# Whole-cell proteome of untreated Acinetobacter baumannii ATCC 17978 in broth culture [1-278 of 835]

Acinetobacter baumannii ATCC 17978, described in this study as carbapenem-resistant, was grown in cation-adjusted Mueller–Hinton broth to mid-exponential phase. It was then resuspended in fresh medium without drug for 2 h as the untreated reference for a treatment experiment. Soluble proteins from mechanically lysed cells were measured by label-free LC-MS/MS.

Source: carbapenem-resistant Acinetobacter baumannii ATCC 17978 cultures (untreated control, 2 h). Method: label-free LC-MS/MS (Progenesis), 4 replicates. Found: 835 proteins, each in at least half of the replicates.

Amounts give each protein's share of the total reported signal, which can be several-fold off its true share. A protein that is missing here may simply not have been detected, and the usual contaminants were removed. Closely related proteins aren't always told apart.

putative Outer membrane protein precursor (OmpA-like) (ABYAL3363): 74000 ppm; protein chain elongation factor EF-Tu (duplicate of tufB) (ABYAL0303): 62000 ppm; chaperone Hsp60, peptide-dependent ATPase, heat shock protein (ABYAL3179): 26000 ppm; putative protein CsuA/B (ABYAL2670): 25000 ppm; Beta-lactamase precursor (Cephalosporinase) (ABYAL2834): 25000 ppm; alkyl hydroperoxide reductase, C22 subunit, thioredoxin-like (detoxification of hydroperoxides) (ABYAL1416): 20000 ppm; succinyl-CoA synthetase beta chain (ABYAL3237): 20000 ppm; membrane-bound ATP synthase , F1 sector, beta-subunit (ABYAL0178): 18000 ppm; chaperone Hsp70 in DNA biosynthesis/cell division (ABYAL3518): 17000 ppm; membrane-bound ATP synthase , F1 sector, alpha-subunit (ABYAL0176): 15000 ppm; putative outer membrane protein (ABYAL1024): 15000 ppm; protein chain elongation factor EF-Ts (ABYAL2786): 14000 ppm; 30S ribosomal protein S1 (ABYAL1852): 12000 ppm; putative outer membrane protein W (ABYAL0317): 12000 ppm.
malate dehydrogenase (ABYAL3587): 11000 ppm; succinyl-CoA synthetase alpha chain (ABYAL3238): 10000 ppm; succinate dehydrogenase, flavoprotein subunit (ABYAL3231): 9500 ppm; 50S ribosomal protein L7/L12 (ABYAL0309): 9100 ppm; dihydrolipoamide succinyltransferase, component of 2-oxoglutarate dehydrogenase complex (E2) (ABYAL3235): 8500 ppm; Carbapenem-hydrolyzing oxacillinase OXA-69 (Beta-lactamase OXA-69) (ABYAL1790): 8300 ppm; trigger factor, molecular chaperone involved in septum formation (ABYAL0509): 8100 ppm; RNA polymerase, alpha subunit (ABYAL3620): 8100 ppm; outer membrane protein (AdeC-like) (ABYAL3257): 7700 ppm; dihydrolipoamide dehydrogenase (E3 component of 2- oxoglutarate dehydrogenase complex)(Glycine oxidation system L-factor) (ABYAL3236): 7000 ppm; citrate synthase (ABYAL3228): 6700 ppm; conserved hypothetical protein (ABYAL3275): 6600 ppm; 50S ribosomal protein L1 (ABYAL0307): 6000 ppm; glutamate dehydrogenase (NAD(P)+) oxidoreductase protein (ABYAL3705): 5900 ppm.
beta-ketoacyl-ACP synthase I (3-oxoacyl-[acyl-carrier-protein] synthase I) (ABYAL1003): 5800 ppm; enolase (ABYAL2263): 5700 ppm; acetohydroxy acid isomeroreductase (ABYAL0583): 5500 ppm; electron transfer flavoprotein alpha-subunit (ABYAL3132): 5500 ppm; 50S ribosomal protein L3 (ABYAL3645): 5400 ppm; electron transfer flavoprotein beta-subunit (ABYAL3133): 5400 ppm; conserved hypothetical protein (ABYAL1410): 5300 ppm; S-adenosyl-L-homocysteine hydrolase (ABYAL2802): 5200 ppm; coproporphyrinogen III oxidase (ABYAL3677): 5200 ppm; superoxide dismutase (ABYAL2811): 4900 ppm; NADH-dependent enoyl-ACP reductase (ABYAL0570): 4800 ppm; conserved hypothetical protein (ABYAL3880): 4700 ppm; glyceraldehyde-3-phosphate dehydrogenase (ABYAL2984): 4600 ppm; conserved hypothetical protein (ABYAL0963): 4600 ppm.
putative porin protein associated with imipenem resistance (ABYAL3026): 4400 ppm; protein chain elongation factor EF-G, GTP-binding (ABYAL1008): 4400 ppm; acetyl-coenzyme A carboxylase carboxyl transferase (alpha subunit) (ABYAL0650): 4300 ppm; 50S ribosomal protein L9 (ABYAL2618): 4200 ppm; isocitrate dehydrogenase (ABYAL2960): 4200 ppm; fragment of glutamine synthetase (part 1) (ABYAL2819): 4000 ppm; conserved hypothetical protein (ABYAL2499): 3900 ppm; serine hydroxymethyltransferase (ABYAL2769): 3900 ppm; biotin carboxyl carrier protein of acetyl-CoA carboxylase (BCCP) (ABYAL2387): 3900 ppm; 50S ribosomal protein L4, regulates expression of S10 operon (ABYAL3644): 3900 ppm; 3-oxoacyl-[acyl-carrier-protein] reductase (ABYAL0961): 3900 ppm; nucleoside diphosphate kinase (NDK) (NDP kinase) (Nucleoside-2-P kinase) (ABYAL0533): 3800 ppm; conserved hypothetical protein (ABYAL3901): 3700 ppm; phosphoenolpyruvate synthase (ABYAL2609): 3700 ppm.
host factor I for bacteriophage Q beta replication, a growth-related protein (ABYAL2549): 3700 ppm; aspartyl-tRNA synthetase (ABYAL3421): 3500 ppm; biotin carboxylase (A subunit of acetyl-CoA carboxylase) (ABYAL2388): 3400 ppm; peptidyl-prolyl cis-trans isomerase precursor (PPIase) (Rotamase) (ABYAL2543): 3400 ppm; 50S ribosomal protein L5 (ABYAL3633): 3400 ppm; 50S ribosomal protein L11 (ABYAL0306): 3300 ppm; cell division protein,tubulin-like GTP-binding protein and GTPase, forms circumferential ring in cell division and participates in the septum formation (ABYAL3919): 3300 ppm; 50S ribosomal protein L10 (ABYAL0308): 3300 ppm; 30S ribosomal protein S4 (ABYAL3621): 3300 ppm; D-3-phosphoglycerate dehydrogenase (ABYAL3724): 3200 ppm; putative membrane fusion protein (AdeA-like) (ABYAL3255): 3200 ppm; DNA-binding protein HU-beta (ABYAL1955): 3200 ppm; hypothetical protein (ABYAL1004): 3100 ppm; chaperone Hsp10, affects cell division (ABYAL3180): 3100 ppm.
GMP synthetase (glutamine aminotransferase) (ABYAL0151): 3000 ppm; 50S ribosomal protein L13 (ABYAL3564): 3000 ppm; fructose-1,6-bisphosphate aldolase, class II (ABYAL1824): 2900 ppm; acetylCoA carboxylase, beta subunit (ABYAL3394): 2900 ppm; adenylate kinase (ABYAL1180): 2800 ppm; fumarate hydratase (ABYAL0515): 2700 ppm; conserved hypothetical protein (ABYAL1403): 2700 ppm; cell division inhibitor, a membrane ATPase,activates minC (ABYAL1020): 2700 ppm; 2,3,4,5-tetrahydropyridine-2-carboxylate N-succinyltransferase (ABYAL3027): 2600 ppm; Acetyl-/propionyl-coenzyme A carboxylase alpha chain (ABYAL1501): 2600 ppm; putative protein CsuC (ABYAL2667): 2600 ppm; elongation factor P (ABYAL2896): 2500 ppm; polyribonucleotide nucleotidyltransferase (Polynucleotide phosphorylase) (PNPase) (ABYAL0389): 2500 ppm; 50S ribosomal protein L6 (ABYAL3630): 2500 ppm.
putative carbonic anhydrase (ABYAL1137): 2500 ppm; fragment of fatty oxidation complex alpha subunit (ABYAL0331): 2500 ppm; glutathione peroxidase (ABYAL0182): 2500 ppm; putative response regulator (activator) in two-component regulatory system (OmpR family) (ABYAL0883): 2500 ppm; 30S ribosomal protein S7 (ABYAL1007): 2400 ppm; D-amino acid dehydrogenase, small subunit (ABYAL2358): 2400 ppm; succinate dehydrogenase, iron-sulfur subunit (ABYAL3232): 2400 ppm; phosphoenolpyruvate carboxykinase (ABYAL3183): 2400 ppm; adenylosuccinate synthetase (ABYAL1385): 2300 ppm; putative transport protein (ABC superfamily, atp_bind) (ABYAL3793): 2300 ppm; IMP dehydrogenase (ABYAL3905): 2300 ppm; catalase (ABYAL0438): 2300 ppm; 30S ribosomal protein S10 (ABYAL3646): 2200 ppm; 50S ribosomal protein L24 (ABYAL3634): 2100 ppm.
NAD-linked malate dehydrogenase, Rossman fold (ABYAL0162): 2100 ppm; transcription termination/antitermination, L factor (N utilization substance protein A) (ABYAL0361): 2100 ppm; putative UDP-glucose/GDP-mannose dehydrogenase (ABYAL0066): 2000 ppm; putative ferric siderophore receptor protein (ABYAL1973): 2000 ppm; putative outer membrane protein (OmpH) (ABYAL2342): 2000 ppm; conserved hypothetical protein (ABYAL3940): 2000 ppm; membrane-bound ATP synthase, F0 sector, subunit b (ABYAL0174): 2000 ppm; inorganic pyrophosphatase (ABYAL0222): 1900 ppm; lysyl-tRNA synthetase (ABYAL1151): 1900 ppm; NADH dehydrogenase I chain F (ABYAL0892): 1900 ppm; NADH dehydrogenase I chain C,D (ABYAL0890): 1900 ppm; 50S ribosomal protein L19 (ABYAL3733): 1900 ppm; fragment of chaperone Hsp90, heat shock protein C 62.5 (part 2) (ABYAL0320): 1900 ppm; 50S ribosomal protein L15 (ABYAL3626): 1900 ppm.
30S ribosomal protein S6 (ABYAL2616): 1900 ppm; DNA strand exchange and recombination protein with protease and nuclease activity. (ABYAL2336): 1900 ppm; threonine synthase, pyridoxal-5'-phosphate-dependent enzyme (ABYAL0266): 1800 ppm; conserved hypothetical protein (ABYAL3755): 1800 ppm; 30S ribosomal protein S5 (ABYAL3628): 1800 ppm; membrane-bound ATP synthase , F1 sector, gamma-subunit (ABYAL0177): 1800 ppm; two-component response regulator (ABYAL3804): 1800 ppm; tyrosyl-tRNA synthetase (ABYAL0014): 1700 ppm; homoserine dehydrogenase (ABYAL0267): 1700 ppm; malonyl-CoA-[acyl-carrier-protein] transacylase (ABYAL0960): 1700 ppm; aspartate aminotransferase A (ABYAL2991): 1700 ppm; adenylosuccinate lyase (ABYAL2919): 1700 ppm; molecular chaperone in protein export (ABYAL0563): 1600 ppm; fragment of 30S ribosomal protein S2 (partial) (ABYAL2787): 1600 ppm.
30S ribosomal protein S15 (ABYAL0388): 1600 ppm; conserved hypothetical protein (ABYAL1724): 1600 ppm; threonyl-tRNA synthetase (ABYAL0631): 1500 ppm; ABYAL2933: 1500 ppm; ATP-sulfurylase, subunit 1 (ABYAL1155): 1500 ppm; carbamoyl-phosphate synthase, small chain (ABYAL3201): 1500 ppm; Hsp 24 nucleotide exchange factor (ABYAL3517): 1500 ppm; thioredoxin (ABYAL0648): 1500 ppm; 50S ribosomal protein L14 (ABYAL3635): 1500 ppm; phosphoribosylamine--glycine ligase (GARS) (Glycinamide ribonucleotide synthetase) (Phosphoribosylglycinamide synthetase) (ABYAL2635): 1500 ppm; FKBP-type peptidyl-prolyl cis-trans isomerase (ABYAL2964): 1500 ppm; conserved hypothetical protein (ABYAL2842): 1500 ppm; conserved hypothetical protein (ABYAL2266): 1500 ppm; phosphoglycerate kinase (ABYAL1822): 1400 ppm.
MviM protein (ABYAL0067): 1400 ppm; branched-chain amino acid transferase (ABYAL3432): 1400 ppm; thiol:disulfide interchange protein, periplasmic, alkali-inducible (ABYAL0049): 1400 ppm; Ribosomal protein S2 (fragment) (ABYAL2788): 1400 ppm; putative enzyme contains P-loop containing nucleotide triphosphate hydrolase domain (ABYAL3649): 1400 ppm; 5-methyltetrahydropteroyltriglutamate- homocysteine methyltransferase (ABYAL0869): 1400 ppm; putative toluene tolerance protein (Ttg2D) (ABYAL3667): 1400 ppm; isocitrate dehydrogenase (ABYAL2958): 1400 ppm; methionine adenosyltransferase (ABYAL1795): 1300 ppm; fragment of chaperone Hsp90, heat shock protein C 62.5 (part 1) (ABYAL0319): 1300 ppm; amidophosphoribosyltransferase (ABYAL2706): 1300 ppm; 30S ribosomal protein S8 (ABYAL3631): 1300 ppm; acyl-CoA dehydrogenase (ABYAL3412): 1300 ppm; transaldolase (ABYAL2491): 1300 ppm.
putative glucose-sensitive porin (OprB-like ) (ABYAL3373): 1300 ppm; 30S ribosomal protein S16 (ABYAL3736): 1300 ppm; ribosome releasing factor (ABYAL2348): 1300 ppm; aspartate-semialdehyde dehydrogenase, NAD(P)-binding (ABYAL0457): 1300 ppm; phosphoribosylaminoimidazole-succinocarboxamide synthase (ABYAL4027): 1300 ppm; conserved hypothetical protein (ABYAL0885): 1200 ppm; putative Multidrug/solvent efflux pump membrane transporter (ABYAL2766): 1200 ppm; subunit of cysteine synthase A and O-acetylserine sulfhydrolase A, PLP-dependent enzyme (ABYAL0198): 1200 ppm; acyl-CoA dehydrogenase (ABYAL3413): 1200 ppm; fragment of glucosamine--fructose-6-phosphate aminotransferase (part 1) (ABYAL3994): 1200 ppm; ssDNA-binding protein controls activity of RecBCD nuclease (ABYAL3870): 1200 ppm; phosphoribosylaminoimidazole synthetase (ABYAL3109): 1200 ppm; ATP-dependent protease, Hsp 100, part of multi-chaperone system with DnaK, DnaJ, and GrpE (ABYAL1393): 1100 ppm; conserved hypothetical protein (ABYAL0120): 1100 ppm.
fragment of bifunctional protein (ABYAL2633): 1100 ppm; fragment of conserved hypothetical protein (part 1) (ABYAL1125): 1100 ppm; putative serine protease (ABYAL3010): 1100 ppm; ATP-dependent Clp protease ATP-binding subunit (ABYAL0511): 1100 ppm; conserved hypothetical protein (ABYAL1499): 1100 ppm; bacteriolytic lipoprotein entericidin B. (ABYAL3330): 1100 ppm; peptidyl-prolyl cis-trans isomerase (ABYAL1825): 1100 ppm; CTP synthase (ABYAL2265): 1100 ppm; conserved hypothetical protein (ABYAL3342): 1100 ppm; conserved hypothetical protein (ABYAL1799): 1100 ppm; putative ATPase (ABYAL1859): 1000 ppm; putative lactam utilization protein (ABYAL1498): 1000 ppm; isocitrate lyase (ABYAL1163): 1000 ppm; putative transcriptional regulator (LysR family) (ABYAL2908): 1000 ppm.
aminopeptidase A (ABYAL0254): 1000 ppm; ABYAL0406: 980 ppm; NADH dehydrogenase I chain B (ABYAL0889): 980 ppm; prolyl-tRNA synthetase (ABYAL3341): 960 ppm; putative cold shock protein (ABYAL2716): 960 ppm; gamma-glutamyl phosphate reductase (GPR) (Glutamate-5- semialdehyde dehydrogenase) (Glutamyl-gamma-semialdehyde dehydrogenase) (GSA dehydrogenase) (ABYAL0524): 950 ppm; conserved hypothetical protein (ABYAL1470): 950 ppm; conserved hypothetical protein (ABYAL0351): 940 ppm; D-amino acid dehydrogenase, small subunit (ABYAL0118): 940 ppm; heat shock protein (Hsp40), co-chaperone with DnaK (ABYAL4051): 940 ppm; fragment of argininosuccinate synthetase (part 1) (ABYAL1229): 940 ppm; 30S ribosomal protein S3 (ABYAL3639): 940 ppm; 50S ribosomal protein L16 (ABYAL3638): 920 ppm; conserved hypothetical protein (ABYAL1387): 920 ppm.
dihydrodipicolinate synthase (ABYAL4025): 920 ppm; ribonucleoside-diphosphate reductase, beta subunit (ABYAL0880): 920 ppm; 50S ribosomal protein L23 (ABYAL3643): 920 ppm; GTP-binding elongation factor family protein (ABYAL3357): 900 ppm; tyrosine aminotransferase, tyrosine repressible, PLP-dependent (ABYAL0089): 900 ppm; 30S ribosomal protein S21 (ABYAL2700): 870 ppm; phosphoglycerate mutase III, cofactor independent (ABYAL0258): 870 ppm; conserved hypothetical protein (ABYAL0540): 870 ppm; putative lipoprotein (Haemin storage system) (HmsF) (ABYAL1083): 850 ppm; carboxy-terminal protease for penicillin-binding protein (ABYAL0528): 850 ppm; putative acetyl-CoA acetyltransferase (Acetoacetyl-CoA thiolase) (ABYAL2062): 850 ppm; putative alcohol dehydrogenase (ABYAL3218): 850 ppm; putative GTP-binding protein (Obg) (ABYAL2981): 840 ppm; biotin synthetase (ABYAL1782): 840 ppm.
30S ribosomal protein S11 (ABYAL3622): 840 ppm; fragment of arginyl-tRNA synthetase (part 1) (ABYAL0160): 840 ppm; membrane-bound ATP synthase , F1 sector, epsilon-subunit (ABYAL0179): 830 ppm; rod shape-determining protein (ABYAL3305): 830 ppm; 3-ketoacyl-CoA thiolase (Fatty oxidation complex beta subunit) (Beta-ketothiolase) (Acetyl-CoA acyltransferase) (ABYAL0330): 810 ppm; 30S ribosomal protein S17 (ABYAL3636): 810 ppm; 50S ribosomal protein L21 (ABYAL3250): 810 ppm; putative competence protein (ComL) (ABYAL0981): 800 ppm; putative oxidoreductase (ABYAL2938): 800 ppm; 30S ribosomal protein S13 (ABYAL3623): 790 ppm; soluble pyridine nucleotide transhydrogenase (NAD(P)(+) transhydrogenase (ABYAL2795): 790 ppm; hypothetical protein (ABYAL0072): 780 ppm; aspartyl/glutamyl-tRNA(Asn/Gln) amidotransferase subunit A (ABYAL3307): 770 ppm; fragment of transcription termination factor (part 2) (ABYAL0646): 770 ppm.
3-phosphoserine aminotransferase (ABYAL3121): 760 ppm; membrane-bound ATP synthase , F1 sector, delta-subunit (ABYAL0175): 750 ppm; DNA polymerase III, beta chain (ABYAL0002): 750 ppm; fragment of oligopeptidase A (part 2) (ABYAL3609): 750 ppm; ribose-phosphate pyrophosphokinase (Phosphoribosyl pyrophosphate synthetase) (ABYAL0974): 750 ppm; phosphoribosylformimino-5-aminoimidazole carboxamide isomerase (ABYAL3813): 740 ppm; putative bifunctional protein (MaeB) (ABYAL2806): 740 ppm; aspartyl/glutamyl-tRNA(Asn/Gln) amidotransferase subunit B (ABYAL3308): 730 ppm; 50S ribosomal protein L22 (ABYAL3640): 730 ppm; conserved hypothetical protein (ABYAL1005): 730 ppm; phosphoglucosamine mutase (ABYAL3904): 710 ppm; UDP-glucose 4-epimerase (Galactowaldenase) (UDP-galactose 4-epimerase) (ABYAL0083): 710 ppm; fragment of glucosamine--fructose-6-phosphate aminotransferase (part 2) (ABYAL3995): 710 ppm; Quinoprotein glucose dehydrogenase-B precursor (Glucose dehydrogenase-B [pyrroloquinoline-quinone]) (Soluble glucose dehydrogenase) (s-GDH) (ABYAL2322): 700 ppm.
UTP-glucose-1-phosphate uridylyltransferase (ABYAL0078): 700 ppm; 50S ribosomal protein L18 (ABYAL3629): 700 ppm; aspartate kinase (ABYAL1317): 690 ppm; (3R)-hydroxymyristoyl-[acyl carrier protein] dehydratase (ABYAL2340): 690 ppm; acetolactate synthase III, large subunit (ABYAL0581): 690 ppm; conserved hypothetical protein (ABYAL3460): 680 ppm; fragment of glutamine synthetase (part 2) (ABYAL2818): 680 ppm; fragment of transcription termination factor (part 1) (ABYAL0647): 670 ppm; fragment of argininosuccinate synthetase (part 2) (ABYAL1227): 660 ppm; bifunctional protein (ABYAL3189): 660 ppm; tryptophan synthase beta chain (ABYAL3400): 660 ppm; fragment of seryl-tRNA synthetase (ABYAL3245): 650 ppm; conserved hypothetical protein (ABYAL3177): 650 ppm; fructose-1,6-bisphosphatase (ABYAL3100): 640 ppm.
phosphogluconate dehydratase (6-phosphogluconate dehydratase) (ABYAL0518): 630 ppm; putative DNA binding protein (ABYAL0296): 630 ppm; putative acetyl-CoA acetyltransferase (Acetoacetyl-CoA thiolase) (ABYAL3365): 630 ppm; 30S ribosomal protein S9 (ABYAL3565): 630 ppm; conserved hypothetical protein (ABYAL1622): 620 ppm; Aldose 1-epimerase precursor (Mutarotase) (ABYAL1112): 620 ppm; fragment of methylcitrate synthase (citrate synthase 2) (partial) (ABYAL0093): 620 ppm; transcription elongation factor, cleaves 3' nucleotide of paused mRNA (ABYAL3203): 610 ppm; fragment of cysteine desulfurase used in synthesis of Fe-S cluster (tRNA 4-thiouridine sulfurtransferase ) (part 1) (ABYAL1951): 610 ppm; L-2,4-diaminobutyrate decarboxylase (ABYAL2932): 600 ppm; putative short-chain dehydrogenase (ABYAL2487): 600 ppm; fragment of argininosuccinate lyase (Arginosuccinase) (ASAL) (part 1) (ABYAL0287): 590 ppm; phenylalanyl-tRNA synthetase, alpha-subunit (ABYAL0642): 590 ppm; ferredoxin--NADP+ reductase (ABYAL2754): 590 ppm.
fragment of glutamyl-tRNA synthetase (part 2) (ABYAL3781): 590 ppm; fragment of acyl-CoA synthetase (long-chain-fatty-acid--CoA ligase) (part 1) (ABYAL0218): 580 ppm; 50S ribosomal protein L25 (ABYAL0973): 570 ppm; dihydroxy-acid dehydratase (ABYAL4064): 570 ppm; glycyl-tRNA synthetase, beta chain (ABYAL3688): 570 ppm; phospho-2-dehydro-3-deoxyheptonate aldolase (ABYAL1984): 560 ppm; conserved hypothetical protein (ABYAL3886): 560 ppm; conserved hypothetical protein (ABYAL4035): 560 ppm; putative FAD/FMN-containing dehydrogenase (ABYAL3723): 560 ppm; glycyl-tRNA synthetase, alpha chain (ABYAL3687): 530 ppm; fragment of 4.5S-RNP protein, GTP binding export factor, part of signal recognition particle with 4.5 RNA (part 1) (ABYAL0933): 530 ppm; fragment of putative NADP-dependent glyceraldehyde-3-phosphate dehydrogenase (part 2) (ABYAL0523): 520 ppm.

An OmpA-like outer membrane protein and elongation factor EF-Tu lead the list, followed by chaperones and tricarboxylic acid cycle enzymes. The CsuA/B pilin of the Csu chaperone–usher pili, which are important for biofilm formation, ranks high. So do a chromosomal cephalosporinase and the intrinsic OXA-51-family carbapenemase OXA-69.